**Probable sucrose-phosphatase 3a (SPP3A), Arabidopsis thaliana**

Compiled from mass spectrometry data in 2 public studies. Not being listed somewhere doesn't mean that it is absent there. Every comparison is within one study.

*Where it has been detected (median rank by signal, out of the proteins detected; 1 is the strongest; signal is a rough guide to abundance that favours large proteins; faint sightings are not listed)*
seed — no. 4800 of 7800 (1 study)

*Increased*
Arabidopsis thaliana plants; carbon starvation vs control with carbon, in atg5 knockout: 2.5× (n=4)
Arabidopsis thaliana plants; carbon starvation vs control with carbon, in atg7 knockout: 1.8× (n=4)
Arabidopsis thaliana plants; carbon starvation vs control with carbon, in atg8 nine-gene mutant: 2.3× (n=4)